Homo sapiens PRDM5 PR domain zinc finger protein 5 [Q9NQX1]

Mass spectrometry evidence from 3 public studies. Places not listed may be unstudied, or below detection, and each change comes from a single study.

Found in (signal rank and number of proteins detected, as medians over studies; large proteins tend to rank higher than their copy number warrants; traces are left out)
germinal vesicle oocytes: no. 3000 of 6000 (1 study)
2-cell embryo: no. 3400 of 6100 (1 study)

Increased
MG132 (from 2 h after infection) vs no MG132, in vaccinia virus infection at 12 h, in human HFFF-TERT fibroblasts: 1.6x (n=3)

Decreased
day 1 vs day 0 of neuronal differentiation, in H9 human embryonic stem cells differentiating into induced neurons by NGN2 induction: 1.3x (n=2)
day 8 vs day 0 of neuronal differentiation, in H9 human embryonic stem cells differentiating into induced neurons by NGN2 induction: 1.6x (n=2)
day 10 vs day 0 of neuronal differentiation, in H9 human embryonic stem cells differentiating into induced neurons by NGN2 induction: 2x (n=2)
day 12 vs day 0 of neuronal differentiation, in H9 human embryonic stem cells differentiating into induced neurons by NGN2 induction: 1.7x (n=2)